# Integrin adhesion complex proteins from cultured human podocytes grown on fibronectin (rows 1–157 of 315)

Podocytes are specialised kidney epithelial cells that anchor to the glomerular basement membrane through integrin-based adhesions. Here, cultured human podocytes were plated on dishes coated with fibronectin. The integrin adhesion complexes that formed were then isolated; these complexes link integrins to the actin cytoskeleton.

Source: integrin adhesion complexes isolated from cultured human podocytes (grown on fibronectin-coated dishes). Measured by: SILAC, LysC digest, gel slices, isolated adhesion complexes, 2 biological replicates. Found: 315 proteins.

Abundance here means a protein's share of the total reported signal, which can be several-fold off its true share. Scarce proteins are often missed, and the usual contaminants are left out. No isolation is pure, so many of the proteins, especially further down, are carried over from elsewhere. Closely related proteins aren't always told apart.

1. MYH9, Myosin-9 [150000 ppm, annotated in: cytoplasm and cytoskeleton]
2. AHNAK, Neuroblast differentiation-associated protein AHNAK [110000 ppm, annotated in: nucleus]
3. VIM, Vimentin [93000 ppm, annotated in: cytoplasm and cytoskeleton]
4. FLNA, Filamin-A [82000 ppm, annotated in: cytoplasm and cell cortex]
5. ACTB, Actin, cytoplasmic 1 [64000 ppm, annotated in: cytoplasm and cytoskeleton]
6. KRT8, Keratin, type II cytoskeletal 8 [43000 ppm, annotated in: cytoplasm and nucleus]
7. FLNB, Filamin-B [40000 ppm, annotated in: cytoplasm and cell cortex]
8. ACTN4, Alpha-actinin-4 [35000 ppm, annotated in: nucleus and cytoplasm]
9. H1-2, Histone H1.2 [21000 ppm, annotated in: nucleus and chromosome]
10. HSPA8, Heat shock cognate 71 kDa protein [15000 ppm, annotated in: cytoplasm and melanosome]
11. ACTN1, Alpha-actinin-1 [14000 ppm, annotated in: cytoplasm and cytoskeleton]
12. TLN1, Talin-1 [13000 ppm, annotated in: cell projection and ruffle membrane]
13. ACTA2/ACTC1/ACTA1/…, Actin, aortic smooth muscle [12000 ppm, annotated in: cytoplasm and cytoskeleton]
14. TPM3, Tropomyosin alpha-3 chain [9800 ppm, annotated in: cytoplasm and cytoskeleton]
15. CALD1, Caldesmon [9400 ppm, annotated in: cytoplasm and cytoskeleton]
16. PLEC, Plectin [9200 ppm, annotated in: cytoplasm and cytoskeleton]
17. ANXA2/ANXA2P2, Annexin A2 [8400 ppm, annotated in: secreted and extracellular space]
18. ATP5F1B, ATP synthase F(1) complex subunit beta, mitochondrial [7400 ppm, annotated in: mitochondrion]
19. VCL, Vinculin [7100 ppm, annotated in: cell membrane and cell junction]
20. H1-5, Histone H1.5 [6900 ppm, annotated in: nucleus and chromosome]
21. KRT18, Keratin, type I cytoskeletal 18 [5600 ppm, annotated in: nucleus and cytoplasm]
22. SPTAN1, Spectrin alpha chain, non-erythrocytic 1 [5600 ppm, annotated in: cytoplasm and cytoskeleton]
23. ZYX, Zyxin [5600 ppm, annotated in: cytoplasm and cytoskeleton]
24. HSPA5, Endoplasmic reticulum chaperone BiP [5500 ppm, annotated in: endoplasmic reticulum and melanosome]
25. MYH10, Myosin-10 [5000 ppm, annotated in: cell projection and lamellipodium]
26. TPM4, Tropomyosin alpha-4 chain [4600 ppm, annotated in: cytoplasm and cytoskeleton]
27. HP1BP3, Heterochromatin protein 1-binding protein 3 [4200 ppm, annotated in: nucleus and chromosome]
28. KRT19, Keratin, type I cytoskeletal 19 [4100 ppm]
29. UBC/UBB/RPS27A, Polyubiquitin-C [4100 ppm, annotated in: cytoplasm and nucleus]
30. SLC25A5/SLC25A4/SLC25A6, ADP/ATP translocase 2 [4000 ppm, annotated in: mitochondrion and membrane]
31. MDH2, Malate dehydrogenase, mitochondrial [4000 ppm, annotated in: mitochondrion]
32. RPL17, Large ribosomal subunit protein uL22 [4000 ppm, annotated in: cytoplasm]
33. RPL23A, Large ribosomal subunit protein uL23 [4000 ppm, annotated in: cytoplasm and nucleus]
34. HSPD1, 60 kDa heat shock protein, mitochondrial [3900 ppm, annotated in: mitochondrion]
35. GSN, Gelsolin [3800 ppm, annotated in: cytoplasm and cytoskeleton]
36. FLNC, Filamin-C [3700 ppm, annotated in: cytoplasm and membrane]
37. RPL29, Large ribosomal subunit protein eL29 [3700 ppm, annotated in: cytoplasm]
38. LASP1, LIM and SH3 domain protein 1 [3600 ppm, annotated in: cytoplasm and cell cortex]
39. HSP90AA1, Heat shock protein HSP 90-alpha [3600 ppm, annotated in: nucleus and cytoplasm]
40. ALYREF, THO complex subunit 4 [3600 ppm, annotated in: nucleus and cytoplasm]
41. ENO1, Alpha-enolase [3600 ppm, annotated in: cytoplasm and cell membrane]
42. RPS8, Small ribosomal subunit protein eS8 [3400 ppm, annotated in: cytoplasm and membrane]
43. MSN, Moesin [3300 ppm, annotated in: cell membrane and cytoplasm]
44. KRT7, Keratin, type II cytoskeletal 7 [3200 ppm, annotated in: cytoplasm]
45. RPS3A, Small ribosomal subunit protein eS1 [3000 ppm, annotated in: cytoplasm and nucleus]
46. RPS6, Small ribosomal subunit protein eS6 [3000 ppm, annotated in: cytoplasm and nucleus]
47. SPTBN1, Spectrin beta chain, non-erythrocytic 1 [2900 ppm, annotated in: cytoplasm and cytoskeleton]
48. EEF1A1/EEF1A1P5, Elongation factor 1-alpha 1 [2800 ppm, annotated in: cytoplasm and nucleus]
49. PDLIM1, PDZ and LIM domain protein 1 [2600 ppm, annotated in: cytoplasm and cytoskeleton]
50. MAP4, Microtubule-associated protein 4 [2600 ppm, annotated in: cytoplasm and cytoskeleton]
51. IGFBP2, Insulin-like growth factor-binding protein 2 [2500 ppm, annotated in: secreted]
52. SEPTIN9, Septin-9 [2400 ppm, annotated in: cytoplasm and cytoskeleton]
53. RPL24, Large ribosomal subunit protein eL24 [2400 ppm, annotated in: cytoplasm]
54. P4HB, Protein disulfide-isomerase [2200 ppm, annotated in: endoplasmic reticulum and melanosome]
55. ATP5F1A, ATP synthase F(1) complex subunit alpha, mitochondrial [2000 ppm, annotated in: mitochondrion and cell membrane]
56. RPS7, Small ribosomal subunit protein eS7 [1800 ppm, annotated in: cytoplasm and cytoskeleton]
57. TPM2, Tropomyosin beta chain [1700 ppm, annotated in: cytoplasm and cytoskeleton]
58. EZR, Ezrin [1700 ppm, annotated in: apical cell membrane and cell projection]
59. PDLIM7, PDZ and LIM domain protein 7 [1500 ppm, annotated in: cytoplasm and cytoskeleton]
60. PABPC1/PABPC3, Polyadenylate-binding protein 1 [1500 ppm, annotated in: cytoplasm and stress granule]
61. CLTC, Clathrin heavy chain 1 [1500 ppm, annotated in: cytoplasmic vesicle membrane and membrane]
62. COL1A1, Collagen alpha-1(I) chain [1500 ppm, annotated in: secreted and extracellular space]
63. CNN3, Calponin-3 [1400 ppm]
64. RPL26/RPL26L1, Large ribosomal subunit protein uL24 [1400 ppm, annotated in: cytoplasm]
65. YBX1, Y-box-binding protein 1 [1400 ppm, annotated in: cytoplasm and nucleus]
66. TPI1, Triosephosphate isomerase [1400 ppm, annotated in: cytoplasm]
67. PKM, Pyruvate kinase PKM [1300 ppm, annotated in: cytoplasm and nucleus]
68. GAPDH, Glyceraldehyde-3-phosphate dehydrogenase [1300 ppm, annotated in: cytoplasm and cytosol]
69. PGK1, Phosphoglycerate kinase 1 [1300 ppm, annotated in: cytoplasm and cytosol]
70. LIMA1, LIM domain and actin-binding protein 1 [1300 ppm, annotated in: cytoplasm and cell junction]
71. TGM2, Protein-glutamine gamma-glutamyltransferase 2 [1300 ppm, annotated in: cytoplasm and cytosol]
72. DDX18, ATP-dependent RNA helicase DDX18 [1200 ppm, annotated in: nucleus and nucleolus]
73. ALDOA, Fructose-bisphosphate aldolase A [1200 ppm, annotated in: cytoplasm and myofibril]
74. HSP90AB1, Heat shock protein HSP 90-beta [1200 ppm, annotated in: cytoplasm and melanosome]
75. H4C1, Histone H4 [1100 ppm, annotated in: nucleus and chromosome]
76. LPP, Lipoma-preferred partner [1000 ppm, annotated in: nucleus and cytoplasm]
77. TUBA1B/TUBA1A/TUBA3E/…, Tubulin alpha-1B chain [1000 ppm, annotated in: cytoplasm and cytoskeleton]
78. TUBB4B/TUBB2A/TUBB2B/…, Tubulin beta-4B chain [1000 ppm, annotated in: cytoplasm and cytoskeleton]
79. RBMX/RBMXL2/RBMXL1, RNA-binding motif protein, X chromosome [1000 ppm, annotated in: nucleus]
80. CORO1C, Coronin-1C [990 ppm, annotated in: cell membrane and cell projection]
81. IQGAP1, Ras GTPase-activating-like protein IQGAP1 [960 ppm, annotated in: cell membrane and nucleus]
82. ETFA, Electron transfer flavoprotein subunit alpha, mitochondrial [950 ppm, annotated in: mitochondrion]
83. RPL5, Large ribosomal subunit protein uL18 [920 ppm, annotated in: cytoplasm and nucleus]
84. RPS4X, Small ribosomal subunit protein eS4, X isoform [870 ppm, annotated in: cytoplasm and nucleus]
85. TMOD3, Tropomodulin-3 [870 ppm, annotated in: cytoplasm and cytoskeleton]
86. RPL7A, Large ribosomal subunit protein eL8 [850 ppm, annotated in: cytoplasm]
87. PDLIM5, PDZ and LIM domain protein 5 [850 ppm, annotated in: postsynaptic density and presynapse]
88. HNRNPU, Heterogeneous nuclear ribonucleoprotein U [850 ppm, annotated in: nucleus and chromosome]
89. EEF2, Elongation factor 2 [850 ppm, annotated in: cytoplasm and nucleus]
90. HNRNPA1/HNRNPA1L2, Heterogeneous nuclear ribonucleoprotein A1 [840 ppm, annotated in: nucleus and cytoplasm]
91. ITGB1, Integrin beta-1 [830 ppm, annotated in: cell membrane and cell projection]
92. LDHB, L-lactate dehydrogenase B chain [810 ppm, annotated in: cytoplasm and mitochondrion]
93. AKAP12, A-kinase anchor protein 12 [800 ppm, annotated in: cytoplasm and cell cortex]
94. YWHAE, 14-3-3 protein epsilon [780 ppm, annotated in: nucleus and cytoplasm]
95. ALDH6A1, Methylmalonate-semialdehyde/malonate-semialdehyde dehydrogenase [acylating], mitochondrial [760 ppm, annotated in: mitochondrion]
96. IDH2, Isocitrate dehydrogenase [NADP], mitochondrial [750 ppm, annotated in: mitochondrion]
97. LDHA, L-lactate dehydrogenase A chain [720 ppm, annotated in: cytoplasm]
98. H1-1, Histone H1.1 [700 ppm, annotated in: nucleus and chromosome]
99. YWHAZ, 14-3-3 protein zeta/delta [690 ppm, annotated in: cytoplasm and melanosome]
100. ATP1A1, Sodium/potassium-transporting ATPase subunit alpha-1 [680 ppm, annotated in: cell membrane and basolateral cell membrane]
101. DLST, Dihydrolipoyllysine-residue succinyltransferase component of 2-oxoglutarate dehydrogenase complex, mitochondrial [680 ppm, annotated in: mitochondrion and nucleus]
102. VASP, Vasodilator-stimulated phosphoprotein [670 ppm, annotated in: cytoplasm and cytoskeleton]
103. AKR1A1, Aldo-keto reductase family 1 member A1 [660 ppm, annotated in: cytoplasm and cytosol]
104. SEPTIN2, Septin-2 [650 ppm, annotated in: cytoplasm and cytoskeleton]
105. HSPA1B, Heat shock 70 kDa protein 1A/1B [650 ppm]
106. CLTA, Clathrin light chain A [640 ppm, annotated in: cytoplasmic vesicle membrane and membrane]
107. PRDX5, Peroxiredoxin-5, mitochondrial [620 ppm, annotated in: mitochondrion and cytoplasm]
108. SEPTIN7, Septin-7 [610 ppm, annotated in: cytoplasm and chromosome]
109. CCDC86, Coiled-coil domain-containing protein 86 [610 ppm, annotated in: nucleus and chromosome]
110. CAP1, Adenylyl cyclase-associated protein 1 [600 ppm, annotated in: cell membrane]
111. ALDOB, Fructose-bisphosphate aldolase B [590 ppm, annotated in: cytoplasm and cytosol]
112. DBN1, Drebrin [590 ppm, annotated in: cytoplasm and cell projection]
113. ITGAV, Integrin alpha-V [590 ppm, annotated in: cell membrane and cell junction]
114. CNN1, Calponin-1 [570 ppm]
115. ALDH2, Aldehyde dehydrogenase, mitochondrial [560 ppm, annotated in: mitochondrion]
116. PALLD, Palladin [550 ppm, annotated in: cytoplasm and cytoskeleton]
117. RDX, Radixin [550 ppm, annotated in: cell membrane and cytoplasm]
118. CRIP2, Cysteine-rich protein 2 [540 ppm]
119. VDAC1, Non-selective voltage-gated ion channel VDAC1 [530 ppm, annotated in: mitochondrion and cell membrane]
120. PRDX1, Peroxiredoxin-1 [490 ppm, annotated in: cytoplasm and melanosome]
121. PLS3, Plastin-3 [480 ppm, annotated in: cytoplasm]
122. TNS1, Tensin-1 [460 ppm, annotated in: cell surface and cell junction]
123. RPL13, Large ribosomal subunit protein eL13 [450 ppm, annotated in: cytoplasm]
124. RAI14, Ankycorbin [450 ppm, annotated in: cytoplasm and cytoskeleton]
125. H1-10, Histone H1.10 [450 ppm, annotated in: nucleus and chromosome]
126. RPL19, Large ribosomal subunit protein eL19 [440 ppm, annotated in: cytoplasm]
127. NACA, Nascent polypeptide-associated complex subunit alpha, muscle-specific form [440 ppm, annotated in: cytoplasm and nucleus]
128. ILK, Scaffold protein ILK [440 ppm, annotated in: cell junction and focal adhesion]
129. HNRNPC, Heterogeneous nuclear ribonucleoproteins C1/C2 [430 ppm, annotated in: nucleus]
130. CTNNA1, Catenin alpha-1 [430 ppm, annotated in: cytoplasm and cytoskeleton]
131. NPM1, Nucleophosmin [410 ppm, annotated in: nucleus and nucleolus]
132. RPL10/RPL10L, Large ribosomal subunit protein uL16 [410 ppm, annotated in: cytoplasm]
133. AHCY, Adenosylhomocysteinase [400 ppm, annotated in: cytoplasm and melanosome]
134. CKAP4, Cytoskeleton-associated protein 4 [400 ppm, annotated in: endoplasmic reticulum and cell membrane]
135. RPS3, Small ribosomal subunit protein uS3 [390 ppm, annotated in: cytoplasm and nucleus]
136. ACADL, Long-chain specific acyl-CoA dehydrogenase, mitochondrial [380 ppm, annotated in: mitochondrion]
137. PARVA, Alpha-parvin [380 ppm, annotated in: cell junction and focal adhesion]
138. HMGB1, High mobility group protein B1 [380 ppm, annotated in: nucleus and chromosome]
139. SERBP1, SERPINE1 mRNA-binding protein 1 [370 ppm, annotated in: cytoplasm and nucleus]
140. ACO2, Aconitate hydratase, mitochondrial [370 ppm, annotated in: mitochondrion]
141. MAP1B, Microtubule-associated protein 1B [370 ppm, annotated in: cytoplasm and cytoskeleton]
142. CNN2, Calponin-2 [360 ppm]
143. NCL, Nucleolin [360 ppm, annotated in: nucleus and nucleolus]
144. MDH1, Malate dehydrogenase, cytoplasmic [360 ppm, annotated in: cytoplasm and cytosol]
145. RPL8, Large ribosomal subunit protein uL2 [350 ppm, annotated in: cytoplasm]
146. KIF5B, Kinesin-1 heavy chain [350 ppm, annotated in: cytoplasm and cytoskeleton]
147. GLUD1/GLUD2, Glutamate dehydrogenase 1, mitochondrial [350 ppm, annotated in: mitochondrion and endoplasmic reticulum]
148. EEF1G, Elongation factor 1-gamma [350 ppm]
149. DDX27, Probable ATP-dependent RNA helicase DDX27 [350 ppm, annotated in: nucleus and nucleolus]
150. DSP, Desmoplakin [350 ppm, annotated in: cell junction and desmosome]
151. H1-3, Histone H1.3 [350 ppm, annotated in: nucleus and chromosome]
152. YWHAG, 14-3-3 protein gamma [340 ppm, annotated in: cytoplasm and cytosol]
153. RPL27A, Large ribosomal subunit protein uL15 [340 ppm, annotated in: cytoplasm]
154. TJP1, Tight junction protein 1 [330 ppm, annotated in: cell membrane and cell junction]
155. IGFBP7, Insulin-like growth factor-binding protein 7 [320 ppm, annotated in: secreted]
156. CCN1, CCN family member 1 [310 ppm, annotated in: secreted]
157. CTTN, Src substrate cortactin [310 ppm, annotated in: cytoplasm and cytoskeleton]

Actomyosin and crosslinking proteins dominate the list, including myosin-9 and myosin-10, filamins, alpha-actinins 1 and 4, caldesmon, tropomyosins and plectin. Mechanosensitive adhesion proteins such as talin-1, vinculin and zyxin are also detected. Histone, ribosomal and mitochondrial proteins appear as well, which reflects the crude nature of adhesion-complex preparations.